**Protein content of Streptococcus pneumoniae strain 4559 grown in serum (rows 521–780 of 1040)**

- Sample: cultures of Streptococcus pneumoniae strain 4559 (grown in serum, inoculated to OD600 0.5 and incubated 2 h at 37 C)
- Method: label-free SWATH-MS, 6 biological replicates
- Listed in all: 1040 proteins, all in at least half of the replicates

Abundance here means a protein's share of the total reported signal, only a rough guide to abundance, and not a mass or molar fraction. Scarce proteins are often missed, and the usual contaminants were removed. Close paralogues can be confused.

WP_000677525.1 (ABC transporter ATP-binding protein): 0.023%; WP_000609886.1 (ribitol-5-phosphate dehydrogenase): 0.023%; purM (Phosphoribosylformylglycinamidine cyclo-ligase): 0.023%; WP_000852486.1 (replicative DNA helicase): 0.023%; WP_000472965.1 (LPXTG cell wall anchor domain-containing protein): 0.023%; WP_000164301.1 (ROK family protein): 0.022%; WP_000649422.1 (galactose mutarotase): 0.022%; galT (Galactose-1-phosphate uridylyltransferase): 0.022%; WP_000759185.1 (amino acid ABC transporter substrate-binding protein): 0.022%; WP_000039286.1 (mid-cell-anchored protein MapZ): 0.022%; WP_000229754.1 (LLM class flavin-dependent oxidoreductase): 0.022%; WP_000083614.1 (hypothetical protein): 0.022%; WP_000852244.1 (hypothetical protein): 0.022%; WP_000366720.1 (polyamine aminopropyltransferase): 0.022%; WP_000429299.1 (ribose-5-phosphate isomerase RpiA): 0.022%; mutS2 (Endonuclease MutS2): 0.022%; WP_000182412.1 (nucleoside-triphosphate diphosphatase): 0.022%; WP_001085888.1 (aminoacyl-tRNA deacylase): 0.022%; WP_000616999.1 (PTS mannose/fructose/sorbose/N-acetylgalactosamine transporter subunit IIC): 0.022%; WP_000371293.1 (DUF896 family protein): 0.021%; WP_000037113.1 (DUF2969 domain-containing protein): 0.021%; WP_000411218.1 (phosphotransferase family protein): 0.021%; WP_012386762.1 (PTS sugar transporter subunit IIA): 0.021%; WP_000912476.1 (PTS sugar transporter subunit IIB): 0.021%; WP_012386885.1 (PTS trehalose transporter subunit IIBC): 0.021%; WP_000746338.1 (phosphate ABC transporter substrate-binding protein PstS): 0.021%; WP_000212522.1 (LacI family DNA-binding transcriptional regulator): 0.021%; WP_127820889.1 (dihydropteroate synthase): 0.021%; WP_000403193.1 (RluA family pseudouridine synthase): 0.021%; WP_012386583.1 (phosphoribosylaminoimidazolesuccinocarboxamide synthase): 0.021%.
WP_000018169.1 (DNA mismatch repair protein HexB): 0.021%; WP_001041150.1 (DUF1642 domain-containing protein): 0.021%; WP_001002570.1 (ABC transporter ATP-binding protein): 0.021%; WP_001140948.1 (50S ribosomal protein L28): 0.021%; WP_000940730.1 (GTP-sensing pleiotropic transcriptional regulator CodY): 0.021%; WP_000411858.1 (U32 family peptidase): 0.021%; tmk (Thymidylate kinase): 0.02%; WP_000219018.1 (branched-chain amino acid aminotransferase): 0.02%; WP_000099025.1 (5-(carboxyamino)imidazole ribonucleotide synthase): 0.02%; WP_000058033.1 (ammonia-dependent NAD(+) synthetase): 0.02%; WP_000895292.1 (ABC transporter ATP-binding protein): 0.02%; WP_000280537.1 (helix-turn-helix domain-containing protein): 0.02%; licC (Choline-phosphate cytidylyltransferase): 0.02%; WP_001284128.1 (phosphopantothenoylcysteine decarboxylase): 0.02%; WP_001808830.1 (Holliday junction resolvase RuvX): 0.02%; ftsX (Cell division protein FtsX): 0.02%; WP_000754546.1 (ABC transporter substrate-binding protein): 0.019%; WP_001028057.1 (tryptophan synthase subunit beta): 0.019%; WP_001285232.1 (tRNA guanosine(34) transglycosylase Tgt): 0.019%; WP_078063959.1 (DNA recombination protein RmuC): 0.019%; WP_001034415.1 (arginine repressor): 0.019%; WP_000865691.1 (tRNA (adenosine(37)-N6)-threonylcarbamoyltransferase complex dimerization subunit type 1 TsaB): 0.019%; WP_000085660.1 (methionine ABC transporter ATP-binding protein): 0.019%; WP_000658183.1 (phosphate starvation-inducible protein PhoH): 0.019%; WP_000811482.1 (ABC transporter ATP-binding protein): 0.019%; gmk (Guanylate kinase): 0.019%; proA (Gamma-glutamyl phosphate reductase): 0.019%; WP_001277417.1 (glutathione-dependent disulfide-bond oxidoreductase): 0.019%; WP_000173729.1 (ABC transporter ATP-binding protein): 0.019%; WP_000727012.1 (CHAP domain-containing protein): 0.019%.
WP_000499438.1 (noncanonical pyrimidine nucleotidase, YjjG family): 0.019%; WP_001002615.1 (DUF2130 domain-containing protein): 0.019%; WP_000724085.1 (zinc ABC transporter substrate-binding lipoprotein AdcA): 0.019%; rsmA (Ribosomal RNA small subunit methyltransferase A): 0.018%; WP_000391210.1 (ribosome biogenesis GTPase YqeH): 0.018%; WP_001063387.1 (ATP-dependent Clp protease ATP-binding subunit): 0.018%; WP_000887731.1 (cysteine desulfurase): 0.018%; WP_000348122.1 (aquaporin family protein): 0.018%; WP_000364990.1 (YneF family protein): 0.018%; WP_001231234.1 (glycosyl hydrolase 25 family protein): 0.018%; WP_001287234.1 (class I SAM-dependent methyltransferase): 0.018%; WP_001266078.1 (tRNA (guanosine(46)-N7)-methyltransferase TrmB): 0.018%; WP_000129715.1 (cystathionine beta-lyase): 0.018%; WP_000808436.1 (hypothetical protein): 0.018%; WP_000529017.1 (S8 family peptidase): 0.018%; WP_000255089.1 (LD-carboxypeptidase): 0.018%; WP_000029866.1 (cysteine synthase A): 0.018%; WP_001278301.1 (HIT family protein): 0.018%; WP_000763464.1 (Cof-type HAD-IIB family hydrolase): 0.017%; WP_000700294.1 (pneumococcal-type histidine triad protein): 0.017%; WP_001866417.1 (DNA repair protein RecN): 0.017%; WP_000071389.1 (PolC-type DNA polymerase III): 0.017%; WP_000185298.1 (PTS mannose/fructose/sorbose transporter family subunit IID): 0.017%; WP_000121618.1 (4-hydroxy-tetrahydrodipicolinate synthase): 0.017%; WP_001090149.1 (tRNA preQ1(34) S-adenosylmethionine ribosyltransferase-isomerase QueA): 0.017%; WP_000573197.1: 0.017%; WP_001105899.1 (ribosome maturation factor RimM): 0.017%; WP_001172823.1 (HAD family hydrolase): 0.017%; WP_050101952.1 (TRZ/ATZ family protein): 0.017%; WP_001245377.1 (ABC transporter permease): 0.017%.
WP_000711402.1 (class I SAM-dependent RNA methyltransferase): 0.017%; WP_001152888.1 (excinuclease ABC subunit UvrA): 0.017%; WP_139665157.1 (helicase-exonuclease AddAB subunit AddA): 0.017%; WP_000908156.1 (multidrug efflux ABC transporter subunit PatA): 0.017%; WP_001217828.1 (glycerol dehydrogenase): 0.017%; WP_000607027.1 (excinuclease ABC subunit B): 0.016%; WP_000665619.1 (lactonase family protein): 0.016%; WP_001043002.1 (arginine repressor): 0.016%; WP_001180970.1 (penicillin-binding protein): 0.016%; WP_000360050.1 (cation-translocating P-type ATPase): 0.016%; WP_000573793.1 (glycosyltransferase family 2 protein): 0.016%; WP_001145439.1 (LacI family transcriptional regulator): 0.016%; WP_000280935.1 (chromosome segregation protein SMC): 0.016%; WP_000216436.1 (Asp23/Gls24 family envelope stress response protein): 0.016%; WP_000136830.1 (SPFH domain-containing protein): 0.016%; WP_000359036.1 (F0F1 ATP synthase subunit delta): 0.016%; WP_000220633.1 (amidophosphoribosyltransferase): 0.016%; WP_000792154.1 (peptide ABC transporter substrate-binding protein): 0.016%; WP_000500194.1 (1-acyl-sn-glycerol-3-phosphate acyltransferase): 0.016%; WP_010976459.1 (hydroxyethylthiazole kinase): 0.015%; WP_000360333.1 (MurR/RpiR family transcriptional regulator): 0.015%; WP_000638907.1 (cysteine desulfurase): 0.015%; WP_001808536.1 (DNA translocase FtsK): 0.015%; WP_001196049.1 (hypothetical protein): 0.015%; WP_139665152.1 (peptidase S74): 0.015%; WP_000653403.1 (redox-sensing transcriptional repressor Rex): 0.015%; WP_000158637.1 (thymidylate synthase): 0.015%; WP_000121651.1 (HD domain-containing protein): 0.015%; WP_001042857.1 (aminopeptidase P family protein): 0.015%; SPCG_2061 (N-acetyldiaminopimelate deacetylase): 0.015%.
WP_000654917.1 (ribonuclease R): 0.015%; WP_000889093.1 (arsenate reductase family protein): 0.015%; WP_000771134.1 (choline-binding protein CbpJ): 0.015%; WP_001199651.1 (phosphorylcholine transferase LicD): 0.015%; WP_000639662.1 (cysteine desulfurase): 0.015%; WP_000744528.1 (zinc-binding lipoprotein AdcAII): 0.015%; WP_000859856.1 (multidrug efflux ABC transporter subunit PatB): 0.014%; WP_000914579.1 (23S rRNA (uracil(1939)-C(5))-methyltransferase RlmD): 0.014%; WP_000066720.1 (D-alanine--poly(phosphoribitol) ligase subunit DltA): 0.014%; WP_000359282.1 (NCS2 family permease): 0.014%; WP_000140941.1 (amino acid ABC transporter ATP-binding protein): 0.014%; WP_000852948.1 (ketoacyl-ACP synthase III): 0.014%; WP_127820896.1 (PTS glucose/maltose transporter subunit IIBCA): 0.014%; WP_000189473.1 (amino acid ABC transporter ATP-binding protein): 0.014%; WP_000949239.1 (hypothetical protein): 0.014%; WP_000510591.1 (Asp23/Gls24 family envelope stress response protein): 0.014%; WP_001808667.1 (sugar ABC transporter permease): 0.014%; WP_001162130.1 (flavodoxin): 0.014%; WP_000166701.1 (carbamoyl-phosphate synthase small subunit): 0.014%; WP_000590970.1 (amino acid ABC transporter ATP-binding protein): 0.014%; WP_001269466.1 (aldo/keto reductase family oxidoreductase): 0.014%; WP_000593574.1 (Cof-type HAD-IIB family hydrolase): 0.014%; WP_000571779.1 (accessory Sec system glycosylation chaperone GtfB): 0.014%; WP_001161990.1 (ribosome small subunit-dependent GTPase A): 0.013%; WP_001180421.1 (FtsX-like permease family protein): 0.013%; WP_000109141.1 (50S ribosomal protein L21): 0.013%; WP_000780813.1 (histidine phosphatase family protein): 0.013%; WP_000159397.1 (16S rRNA (cytosine(1402)-N(4))-methyltransferase RsmH): 0.013%; WP_000062219.1 (ABC transporter ATP-binding protein): 0.013%; SP_1565 (Putative gluconeogenesis factor): 0.013%.
WP_001288685.1 (DUF4355 domain-containing protein): 0.013%; yidC (Membrane protein insertase YidC): 0.013%; WP_000170191.1 (insulinase family protein): 0.013%; WP_000393823.1 (NUDIX hydrolase): 0.013%; WP_000571330.1 (ABC transporter ATP-binding protein): 0.013%; WP_001203672.1 (transcriptional repressor NrdR): 0.013%; WP_000969454.1 (agmatine deiminase): 0.013%; WP_000085022.1 (ribulose-phosphate 3-epimerase): 0.013%; WP_000161400.1 (DegV family protein): 0.013%; WP_000731918.1 (peptidylprolyl isomerase): 0.013%; WP_001828301.1 (FRG domain-containing protein): 0.013%; WP_000032347.1 (polyisoprenyl-teichoic acid--peptidoglycan teichoic acid transferase Psr): 0.013%; WP_000692438.1 (homoserine kinase): 0.013%; WP_000258130.1 (transcription-repair coupling factor): 0.012%; WP_000275161.1 (rRNA maturation RNase YbeY): 0.012%; WP_000162352.1 (Cof-type HAD-IIB family hydrolase): 0.012%; WP_000331298.1 (tryptophan synthase subunit beta): 0.012%; WP_000401770.1 (bifunctional oligoribonuclease/PAP phosphatase NrnA): 0.012%; WP_000271489.1 (Holliday junction branch migration protein RuvA): 0.012%; WP_000850592.1 (DEAD/DEAH box helicase): 0.012%; xpt (Xanthine phosphoribosyltransferase): 0.012%; WP_000358228.1 (DNA replication initiation control protein YabA): 0.012%; cinA (Putative competence-damage inducible protein): 0.012%; WP_000794778.1 (bifunctional hydroxymethylpyrimidine kinase/phosphomethylpyrimidine kinase): 0.012%; macP (Penicillin-binding protein 2a activator MacP): 0.012%; WP_000578434.1 (multidrug MFS transporter): 0.012%; WP_001188205.1 (16S rRNA (uracil(1498)-N(3))-methyltransferase): 0.012%; WP_000661009.1 (aminotransferase class I/II-fold pyridoxal phosphate-dependent enzyme): 0.012%; WP_000386347.1 (MarR family transcriptional regulator): 0.012%; WP_000848714.1 (bifunctional DnaQ family exonuclease/ATP-dependent helicase): 0.012%.
WP_000517379.1 (YtxH domain-containing protein): 0.012%; WP_001244305.1 (lantibiotic biosynthesis protein): 0.012%; WP_000158452.1 (accessory Sec system glycosyltransferase GtfA): 0.012%; WP_001211264.1 (CtsR family transcriptional regulator): 0.012%; WP_000554865.1 (aminodeoxychorismate synthase component I): 0.012%; WP_000186955.1 (DUF4231 domain-containing protein): 0.012%; WP_000078846.1 (sortase): 0.011%; WP_000638789.1 (copper homeostasis protein CutC): 0.011%; WP_000570244.1 (DUF4649 family protein): 0.011%; WP_001096234.1 (DEAD/DEAH box helicase): 0.011%; WP_001166880.1 (16S rRNA (cytidine(1402)-2'-O)-methyltransferase): 0.011%; WP_000206319.1 (TIGR01440 family protein): 0.011%; WP_000920643.1 (DeoR/GlpR transcriptional regulator): 0.011%; WP_001842564.1 (DNA topoisomerase IV subunit A): 0.011%; WP_000895736.1 (zinc metalloprotease HtpX): 0.011%; WP_001843933.1 (hypothetical protein): 0.011%; WP_001051747.1 (SsrA-binding protein SmpB): 0.011%; WP_001836192.1 (tetratricopeptide repeat protein): 0.011%; WP_000569204.1 (ABC transporter ATP-binding protein): 0.011%; WP_000724832.1 (UDP-N-acetylglucosamine--N-acetylmuramyl-(pentapeptide) pyrophosphoryl-undecaprenol N-acetylglucosamine transferase): 0.011%; WP_001279131.1 (ABC-F family ATP-binding cassette domain-containing protein): 0.011%; WP_000331928.1 (metal-sulfur cluster assembly factor): 0.011%; WP_000006702.1 (fibronectin-binding protein PavA): 0.011%; WP_000008792.1 (heavy metal translocating P-type ATPase): 0.011%; WP_000671373.1 (fibronectin-binding SSURE repeat adhesin PavB): 0.011%; WP_000101485.1 (terminase): 0.011%; WP_000801941.1 (16S rRNA (guanine(527)-N(7))-methyltransferase RsmG): 0.011%; WP_001828347.1 (glycosyltransferase family 2 protein): 0.011%; WP_001015779.1 (metallophosphoesterase family protein): 0.011%; WP_001808836.1 (50S ribosomal protein L36): 0.011%.
WP_000749594.1 (DUF4300 family protein): 0.01%; WP_000048055.1 (30S ribosomal protein S21): 0.01%; WP_000081011.1 (NAD(P)/FAD-dependent oxidoreductase): 0.01%; WP_000278879.1 (response regulator transcription factor): 0.01%; WP_000690123.1 (restriction endonuclease): 0.01%; WP_000520642.1 (response regulator transcription factor): 0.01%; WP_000283814.1 (DNA polymerase III subunit gamma/tau): 0.01%; WP_000246083.1 (cytidine deaminase): 0.01%; trmD (tRNA (guanine-N(1)-)-methyltransferase): 0.01%; WP_001842537.1 (bifunctional 3,4-dihydroxy-2-butanone-4-phosphate synthase/GTP cyclohydrolase II): 0.01%; WP_000157154.1 (lactoylglutathione lyase): 0.01%; WP_000805601.1 (5-(carboxyamino)imidazole ribonucleotide mutase): 0.0099%; WP_001181378.1 (uridine kinase): 0.0099%; WP_127820897.1 (D-alanyl-D-alanine carboxypeptidase): 0.0099%; WP_127820890.1 (2-amino-4-hydroxy-6-hydroxymethyldihydropteridine diphosphokinase): 0.0098%; WP_000603780.1 (transketolase, partial): 0.0098%; WP_001844398.1 (helix-turn-helix domain-containing protein): 0.0097%; mutM (Formamidopyrimidine-DNA glycosylase): 0.0096%; WP_001003001.1 (ribosome silencing factor): 0.0096%; WP_001117401.1 (4-oxalocrotonate tautomerase): 0.0095%; WP_001813535.1 (Holliday junction branch migration DNA helicase RuvB): 0.0095%; WP_001003498.1 (HD domain-containing protein): 0.0092%; WP_001113218.1 (replication-associated recombination protein A): 0.0092%; WP_001029883.1 (translation initiation factor IF-1): 0.0091%; WP_000575596.1 (TatD family deoxyribonuclease): 0.009%; WP_001186002.1 (ABC transporter ATP-binding protein): 0.009%; WP_000590316.1 (UDP-N-acetylmuramoyl-L-alanyl-D-glutamate--L-lysine ligase): 0.009%; WP_000737440.1 (low molecular weight phosphotyrosine protein phosphatase): 0.0089%; WP_001843998.1 (carbonic anhydrase): 0.0088%; WP_000166475.1 (response regulator transcription factor): 0.0088%.
WP_001808399.1 (DUF1149 family protein): 0.0088%; WP_000725133.1 (hypothetical protein): 0.0088%; WP_000686410.1 (prephenate dehydratase): 0.0087%; WP_000986393.1 (transketolase family protein, partial): 0.0087%; WP_000037275.1 (DNA topoisomerase IV subunit B): 0.0086%; WP_000229096.1 (DEAD/DEAH box helicase): 0.0085%; WP_000757379.1 (TlpA family protein disulfide reductase): 0.0085%; WP_001151381.1 (shikimate kinase): 0.0084%; WP_000924498.1 (dihydroorotase): 0.0084%; WP_000747915.1 (AAA family ATPase): 0.0084%; SP_1045 (Putative lipid kinase SP_1045): 0.0084%; WP_001050235.1 (Mur ligase family protein): 0.0083%; WP_000972923.1 (Cof-type HAD-IIB family hydrolase): 0.0083%; WP_000205157.1 (peptide cleavage/export ABC transporter BlpA): 0.0083%; WP_000288232.1 (tRNA (adenosine(37)-N6)-threonylcarbamoyltransferase complex ATPase subunit type 1 TsaE): 0.0083%; tsaD (tRNA N6-adenosine threonylcarbamoyltransferase): 0.0082%; WP_001265622.1 (50S ribosomal protein L33): 0.0082%; WP_001061152.1 (excinuclease ABC subunit UvrC): 0.0082%; WP_001078331.1 (PTS lactose/cellobiose transporter subunit IIA): 0.0081%; WP_001808637.1 (metallophosphoesterase family protein): 0.0081%.